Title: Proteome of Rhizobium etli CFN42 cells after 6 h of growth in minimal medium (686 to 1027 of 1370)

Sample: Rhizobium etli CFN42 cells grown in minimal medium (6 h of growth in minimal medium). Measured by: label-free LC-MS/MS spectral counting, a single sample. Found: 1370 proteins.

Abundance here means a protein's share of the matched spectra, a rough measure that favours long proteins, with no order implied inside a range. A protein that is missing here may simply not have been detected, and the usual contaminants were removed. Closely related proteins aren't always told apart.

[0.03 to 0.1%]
6-phosphogluconate dehydrogenase (A0A7W6V9R7); non-reducing end alpha-L-arabinofuranosidase (abfA); AddB (addB); Adenine deaminase (ade-2); Ammonium transporter (amtB); L-asparaginase II (ansA); 3-dehydroquinate dehydratase (aroQ-1); ABC transporter membrane protein SbmA/BacA (bacA); Beta-D-glucoside glucohydrolase (bglS); Methylmalonyl-CoA mutase (bhbA); Biotin/cobalt ABC transporter ATP-binding protein (bioM).
biotin--[biotin carboxyl-carrier protein] ligase (birA); 2-oxoisovalerate dehydrogenase subunit alpha (bkdA1); Protein-glutamate methylesterase/protein-glutamine glutaminase (cheB-1); histidine kinase (chvG); Magnesium transport protein CorA (corA); Non-heme chloroperoxidase 1 (cpo-1); Cytochrome c oxidase subunit 2 (ctaC); Cytochrome c oxidase subunit 1 (ctaD); Cysteine synthase (cysB); Cysteine--tRNA ligase (cysS); Probable branched-chain-amino-acid aminotransferase (dat).
D-alanine--D-alanine ligase (ddlA); Peptide deformylase (def); Phosphopentomutase (deoB); Deoxyribose-phosphate aldolase (deoC); D-galactonate dehydratase 1 (dgoD-1); Chromosomal replication initiator protein DnaA (dnaA); DNA primase (dnaG); Dipeptide ABC transporter ATP-binding protein DppF (dppF); 3-oxoacyl-[acyl-carrier-protein] synthase 2 (fabF-2); Mono-heme cytochrome c (fixO); Flagellar hook-associated protein 1 (flgK).
Flagellar motor switch protein FliG (fliG); Methionyl-tRNA formyltransferase (fmt); Dihydropteroate synthase (folP); ferredoxin--NADP(+) reductase (fpr); Cell division ATP-binding protein FtsE (ftsE); DnaJ like chaperone protein (GGE46_000111); Stringent starvation protein B (GGE46_000174); SAM-dependent methyltransferase (GGE46_000297); Magnesium transporter MgtE (GGE46_000771); Non-heme chloroperoxidase (GGE46_001097); Alanine dehydrogenase (GGE46_001227).
DNA 3'-5' helicase (GGE46_001531); Dipeptide transport system ATP-binding protein (GGE46_001568); D-alanyl-D-alanine carboxypeptidase (GGE46_001901); Putative RNA-binding protein with PUA-like domain (GGE46_001984); Putative ABC transport system ATP-binding protein (GGE46_002012); DNA-binding response OmpR family regulator (GGE46_002053); Acetoacetyl-CoA reductase (GGE46_002106); CarD family transcriptional regulator (GGE46_002112); RNA polymerase sigma factor (GGE46_002113); N-acetylglucosamine-6-phosphate deacetylase (GGE46_002124); pyridoxal kinase (GGE46_002191).
Aryl-alcohol dehydrogenase-like predicted oxidoreductase (GGE46_002327); 50S ribosomal protein L21 (GGE46_002460); Phosphatase protein (GGE46_002788); Homospermidine synthase (GGE46_002876); Oxidoreductase protein (GGE46_002991); Multiple sugar transport system ATP-binding protein (GGE46_003223); Succinate-semialdehyde dehydrogenase/glutarate-semialdehyde dehydrogenase (GGE46_003367); Simple sugar transport system ATP-binding protein (GGE46_003525); 16S rRNA (Cytosine967-C5)-methyltransferase (GGE46_003645); Purine nucleosidase (GGE46_003709); Alanine racemase (GGE46_003806).
Alpha-mannosidase (GGE46_003853); Transglutaminase-like putative cysteine protease (GGE46_004133); 3-oxoacyl-[acyl-carrier protein] reductase (GGE46_004857); Alpha-galactosidase (GGE46_005056); GntR family transcriptional repressor for pyruvate dehydrogenase complex (GGE46_005370); Carbamoyltransferase domain-containing protein (GGE46_005587); Succinate-semialdehyde dehydrogenase/glutarate-semialdehyde dehydrogenase (GGE46_005698); DNA-binding GntR family transcriptional regulator (GGE46_005707); Fe-S cluster biogenesis protein NfuA (GGE46_005811); Uncharacterized protein (GGE46_005880); Peptidase C14 caspase domain-containing protein (GGE46_005981).
Bifunctional protein GlmU (glmU); Hydroxyacylglutathione hydrolase (gloB); Glutamyl-Q tRNA(Asp) synthetase (gluQ); Glycine--tRNA ligase alpha subunit (glyQ); Phosphoglycolate phosphatase (gph); Guanine deaminase (guaD); Glyoxylate reductase 1 (gyaR-1); 3-hydroxybutyryl-CoA dehydrogenase (hbdA); 5-aminolevulinate synthase (hemA-2); ATP phosphoribosyltransferase (hisG); ATP-dependent RNA helicase HrpB (hrpB).
N-formimino-L-glutamate deiminase (hutF); 5-deoxy-glucuronate isomerase (iolB); Bifunctional enzyme IspD/IspF (ispDF); Arabinose 5-phosphate isomerase KdsD/KpsF (kdsD); 4-deoxy-L-threo-5-hexosulose-uronate ketol-isomerase (kduI); Signal peptidase I (lepB); Lipoyl synthase (lipA); High-affinity branched-chain amino acid ABC transporter permease protein LivM 1 (livM-1); L-lactate dehydrogenase (Cytochrome) 1 (lldD-1); UDP-glucuronate 5'-epimerase (lpsL); Methyl-accepting chemotaxis protein McpE (mcpE).
Methionine gamma-lyase (mdeA); Cell division ATP-binding protein FtsE (metN); Endolytic murein transglycosylase (mltG); tRNA-specific 2-thiouridylase MnmA (mnmA); Small-conductance mechanosensitive channel (mscS); UDP-N-acetylmuramoylalanine--D-glutamate ligase (murD); UDP-N-acetylglucosamine--N-acetylmuramyl-(pentapeptide) pyrophosphoryl-undecaprenol N-acetylglucosamine transferase (murG); Formamidopyrimidine-DNA glycosylase (mutM); Probable nicotinate-nucleotide pyrophosphorylase [carboxylating] (nadC); Response regulator nodulation protein NodW 1 (nodW-1); Phosphomannomutase (noeK).
histidine kinase (ntrY); NADH-quinone oxidoreductase subunit I (nuoI-1); Transcription antitermination protein NusB (nusB); Transmembrane protein (NXC12_CH00018); tRNA threonylcarbamoyladenosine biosynthesis protein TsaE (NXC12_CH00029); Peptidase M20 family protein (NXC12_CH00156); Glutamine amidotransferase protein (NXC12_CH00243); Palmitoyl-protein thioesterase ABHD10, mitochondrial (NXC12_CH00257); glutathione transferase (NXC12_CH00281); Succinylglutamate desuccinylase/aspartoacylase protein (NXC12_CH00285); NAD-dependent nucleoside-diphosphate-sugar epimerase protein (NXC12_CH00307).
NAD-dependent nucleoside-diphosphate-sugar epimerase protein (NXC12_CH00312); L-ornithine N(alpha)-acyltransferase (NXC12_CH00391); tRNA/rRNA methyltransferase SpoU-like protein (NXC12_CH00394); Ribbon-helix-helix domain-containing protein (NXC12_CH00414); Methyl-accepting chemotaxis protein (NXC12_CH00443); TetR family transcriptional regulator protein (NXC12_CH00464); Aldo/keto reductase protein (NXC12_CH00497); ADP/GDP-polyphosphate phosphotransferase (NXC12_CH00542); Endoribonuclease L-PSP protein (NXC12_CH00637); FAD-NAD(P)-binding domain-containing protein (NXC12_CH00658); LuxR family transcriptional regulator protein (NXC12_CH00666).
Glycosyltransferase SPINDLY family protein (NXC12_CH00707); Outer membrane AsmA-like protein (NXC12_CH00760); Uncharacterized protein (NXC12_CH00831); SMP-30/gluconolaconase/LRE domain-containing protein (NXC12_CH00872); 3-oxoacyl-(Acyl-carrier-protein) reductase protein (NXC12_CH00875); IclR family transcriptional regulator protein (NXC12_CH00876); Membrane protein DUF2207 (NXC12_CH00905); Phosphoglycerate mutase family protein (NXC12_CH00913); Threonylcarbamoyl-AMP synthase (NXC12_CH00919); Deacetylase family protein (NXC12_CH00938); Lipoprotein (NXC12_CH01005).
HAD superfamily hydrolase protein (NXC12_CH01023); Glutathione S-transferase protein (NXC12_CH01113); L-asparaginase 2 family protein (NXC12_CH01192); Glutathione S-transferase protein (NXC12_CH01195); Alpha/beta hydrolase family protein (NXC12_CH01212); L,D-transpeptidase domain-containing protein (NXC12_CH01219); ABC transporter ATP-binding protein (NXC12_CH01230); Stress responsive alpha-beta barrel domain-containing protein (NXC12_CH01329); Glutamine synthetase GlnA protein (NXC12_CH01364); Histidinol-phosphate aminotransferase protein (NXC12_CH01381); Sugar kinase IolC-like protein (NXC12_CH01393).
Uncharacterized protein (NXC12_CH01456); GFA family glutathione-dependent formaldehyde-activating protein (NXC12_CH01473); 3-oxoacyl-(Acyl-carrier-protein) reductase protein (NXC12_CH01480); DNA polymerase III chi subunit HolC protein (NXC12_CH01510); Oxidoreductase protein (NXC12_CH01511); Tetratricopeptide repeat-containing protein (NXC12_CH01595); Cytochrome P450 protein (NXC12_CH01637); Nucleoside 2-deoxyribosyltransferase protein (NXC12_CH01786); Fumarate reductase/succinate dehydrogenase flavoprotein-like protein (NXC12_CH01801); 4-hydroxyphenylpyruvate dioxygenase protein (NXC12_CH01821); P-loop NTPase domain-containing protein (NXC12_CH01916).
Glycerophosphoryl diester phosphodiesterase protein (NXC12_CH02002); Voltage-gated potassium channel beta subunit protein (NXC12_CH02044); FAD-binding monooxygenase protein (NXC12_CH02074); Oxidoreductase protein (NXC12_CH02091); Sugar ABC transporter ATP-binding protein (NXC12_CH02122); Alpha/beta hydrolase family protein (NXC12_CH02232); Pilus assembly PilZ domain-containing protein (NXC12_CH02252); GCN5-related N-acetyltransferase protein (NXC12_CH02273); AsmA-like domain-containing protein (NXC12_CH02307); Flavin reductase-like protein (NXC12_CH02314); Lipid A 3-O-deacylase-related protein (NXC12_CH02331).
GCN5-related N-acetyltransferase protein (NXC12_CH02366); YcjX-like protein (NXC12_CH02379); diguanylate cyclase (NXC12_CH02395); MarR family transcriptional regulator protein (NXC12_CH02444); Gamma-butyrobetaine hydroxylase-like N-terminal domain-containing protein (NXC12_CH02446); DeoR family transcriptional regulator protein (NXC12_CH02449); histidine kinase (NXC12_CH02466); Uracil-DNA glycosylase-like protein (NXC12_CH02499); Oxidoreductase protein (NXC12_CH02517); beta-mannosidase (NXC12_CH02519); Zn-dependent alcohol dehydrogenase GroES-like protein (NXC12_CH02535).
Adenylate/guanylate cyclase protein (NXC12_CH02559); HTH-type transcriptional regulator TtuA (NXC12_CH02564); TetR family transcriptional regulator protein (NXC12_CH02654); WD40/YVTN repeat-like domain-containing protein (NXC12_CH02749); Activator of Hsp90 ATPase 1 family protein (NXC12_CH02766); Tetratricopeptide repeat-containing TonB-dependent receptor protein (NXC12_CH02775); TetR family transcriptional regulator protein (NXC12_CH02828); Helicase domain-containing protein (NXC12_CH02874); UPF0229 protein NXC12_CH02900 (NXC12_CH02900); Serine-protein kinase PrkA family protein (NXC12_CH02901); GCN5-related N-acetyltransferase protein (NXC12_CH02921).
Thiamine pyrophosphate protein (NXC12_CH02970); Aldose 1-epimerase family protein (NXC12_CH02973); N-formylglutamate amidohydrolase protein (NXC12_CH02980); DUF4174 domain-containing protein (NXC12_CH03004); Uncharacterized protein (NXC12_CH03005); Secondary thiamine-phosphate synthase enzyme (NXC12_CH03048); Glycosyltransferase family 8 protein (NXC12_CH03109); SH3 domain-containing protein (NXC12_CH03126); Metallo-beta-lactamase family hydrolase protein (NXC12_CH03127); MaoC-like dehydratase protein (NXC12_CH03148); Poly(A) polymerase domain-containing protein (NXC12_CH03164).
NUDIX hydrolase domain-containing protein (NXC12_CH03165); von Willebrand factor A domain-containing protein (NXC12_CH03168); Glutamine amidotransferase-like domain-containing protein (NXC12_CH03170); Calcineurin-like phosphoesterase domain-containing protein (NXC12_CH03175); Uncharacterized protein (NXC12_CH03198); Omega amino acid--pyruvate aminotransferase protein (NXC12_CH03206); Ancillary SecYEG translocon subunit (NXC12_CH03225); Luciferase-like monooxygenase protein (NXC12_CH03233); 5-hydroxyisourate hydrolase (NXC12_CH03258); Alpha-helical domain-containing protein (NXC12_CH03277); Glycosyltransferase family 2 protein (NXC12_CH03316).
Glycosyltransferase family 2 protein (NXC12_CH03341); Glycosyltransferase family 2 protein (NXC12_CH03342); RND family efflux transporter protein (NXC12_CH03373); RNA polymerase sigma factor (NXC12_CH03397); Urea ABC transporter ATP-binding protein UrtE (NXC12_CH03437); RND family efflux transporter protein (NXC12_CH03485); Outer membrane protein (NXC12_CH03587); Luciferase-like monooxygenase (NXC12_CH03607); DUF4164 family protein (NXC12_CH03627); OmpA/MotB family outer membrane protein (NXC12_CH03648); Thiamine monophosphate synthase protein (NXC12_CH03663).
Pyridoxal phosphate-dependent serine/threonine dehydratase protein (NXC12_CH03674); D-2-hydroxyacid dehydrogenase protein (NXC12_CH03761); MarR family transcriptional regulator protein (NXC12_CH03763); Ribosomal N-acetyltransferase protein (NXC12_CH03774); TetR family transcriptional regulator protein (NXC12_CH03831); Adenylate cyclase family 3 protein (NXC12_CH03842); SAM-dependent methyltransferase protein (NXC12_CH03910); TIGR02302 family protein (NXC12_CH03947); Cupin 5 domain-containing protein (NXC12_CH03962); Surface antigen outer membrane protein (NXC12_CH04002); Formate dehydrogenase alpha subunit protein (NXC12_CH04011).
HTH-type transcriptional regulator TtuA (NXC12_CH04014); 3-oxoacyl-(Acyl-carrier-protein) reductase protein (NXC12_CH04016); DUF4241 domain-containing protein (NXC12_CH04041); Probable farnesyl diphosphate synthase (NXC12_CH04173); Glutathione S-transferase protein (NXC12_CH04176); RNA-binding S4 domain-containing protein (NXC12_CH04186); Thiamine diphosphokinase (NXC12_CH04193); ABC transporter ATP-binding/permease protein (NXC12_CH04195); Aminoacyl-tRNA synthetase-like domain-containing protein (NXC12_CH04208); L-serine ammonia-lyase (NXC12_CH04256); diguanylate cyclase (NXC12_CH04266).
Propionyl-CoA ligase protein (NXC12_CH04278); Lipopolysccharide assembly LptE family protein (NXC12_CH04281); Aldose 1-epimerase protein (NXC12_PA00011); Oxidoreductase domain-containing protein (NXC12_PA00161); Fumarylacetoacetate hydrolase protein (NXC12_PA00162); GntR family transcriptional regulator protein (NXC12_PB00053); Thioredoxin reductase (NXC12_PB00061); SAM-dependent methyltransferase protein (NXC12_PB00063); 3-sulfinopropanoyl-CoA desulfinase (NXC12_PB00079); HTH DNA-binding domain-containing protein (NXC12_PC00001); Glycosyltransferase family 1 protein (NXC12_PC00036).
Glycosyltransferase family 28 protein (NXC12_PC00037); Oligopeptide ABC transporter ATP-binding protein (NXC12_PC00041); DUF2384 domain-containing protein (NXC12_PC00061); GntR family transcriptional regulator protein (NXC12_PC00102); Response regulator/pilus assembly domain-containing protein (NXC12_PC00323); Indoleacetamide hydrolase (NXC12_PC00334); HpcH/HpaI-like aldolase protein (NXC12_PC00339); L-fuconate dehydratase (NXC12_PC00446); Xylose isomerase domain-containing protein (NXC12_PC00465); 3-oxoacyl-(Acyl-carrier-protein) reductase protein (NXC12_PE00008); NAD-dependent epimerase/dehydratase family protein (NXC12_PE00094).
TetR family transcriptional regulator protein (NXC12_PE00307); NAD-dependent epimerase/dehydratase family protein (NXC12_PE00360); Dihydrodipicolinate synthetase-like protein (NXC12_PE00362); RND family efflux transporter protein (NXC12_PE00415); LacI family transcriptional regulator protein (NXC12_PE00417); Membrane-anchored protein (NXC12_PE00427); alpha-L-fucosidase (NXC12_PE00436); S-formylglutathione hydrolase (NXC12_PE00541); Quaternary amine transport ATP-binding protein (NXC12_PE00552); Beta alanine--pyruvate transaminase protein (NXC12_PE00603); TonB-dependent ferrioxamine B receptor protein (NXC12_PE00638).
Regulatory protein VirG (ompR-2); DNA topoisomerase 4 subunit B (parE); Ribose 1,5-bisphosphate phosphokinase PhnN (phnN); Peptide chain release factor 1 (prfA); Exopolysaccharide production protein Pss 1 (pss-1); N5-carboxyaminoimidazole ribonucleotide synthase (purK); Phosphoribosylglycinamide formyltransferase (purN); gamma-glutamyl-gamma-aminobutyrate hydrolase (puuD); Aspartate carbamoyltransferase (pyrB); Dihydroorotate dehydrogenase (quinone) (pyrD); Protein QmcA (qmcA).
6-carboxy-5,6,7,8-tetrahydropterin synthase (queD); Ribose operon regulator RbsR (rbsR); Single-stranded-DNA-specific exonuclease RecJ (recJ); Plasmid partitioning protein RepA 2 (repA-2); RepB (repB); Plasmid partitioning protein RepB 5-1 (repB-5_1); dTDP-glucose 4,6-dehydratase (rfbB); Ribosomal RNA large subunit methyltransferase J (rlmJ); Pseudouridine synthase (rluD); Efflux pump membrane transporter (rmiB); Ribonuclease R (rnr).
Porin (ropA-4); Ribulose-phosphate 3-epimerase (rpe); Small ribosomal subunit protein bS16 (rpsP); Succinate dehydrogenase iron-sulfur subunit (sdhB); RNA polymerase sigma factor RpoD (sigA); Sarcosine oxidase subunit beta (soxB-1); Sarcosine oxidase delta subunit SoxD 1 (soxD-1); Agmatinase 1 (speB-1); Soluble pyridine nucleotide transhydrogenase (sthA); 5'-nucleotidase SurE (surE); Thymidine kinase (tdk).
Thiazole synthase (thiG-1); Trehalose catabolism protein ThuA 2 (thuA-2); Oxidoreductase protein (thuB-1); Tol-Pal system protein TolQ (tolQ); Triosephosphate isomerase (tpiA-1); Transcriptional activator protein TraR (traR); Probable conjugal transfer protein TrbI (trbI); tRNA (guanine-N(7)-)-methyltransferase (trmB); tRNA (cytidine/uridine-2'-O-)-methyltransferase TrmJ (trmJ); Anthranilate phosphoribosyltransferase (trpD); Tryptophan--tRNA ligase (trpS).
Tyrosine--tRNA ligase (tyrS); Uracil phosphoribosyltransferase (upp); Urease accessory protein UreG (ureG); UvrABC system protein C (uvrC); VirB10 (virB10); Type IV secretion system protein (virB11); Regulatory protein VirG (virG); ABC-transporter ATP-binding component (wzt); Exodeoxyribonuclease 7 large subunit (xseA); Exodeoxyribonuclease III (xthA); Xylose isomerase (xylA).
Xylulose kinase (xylB).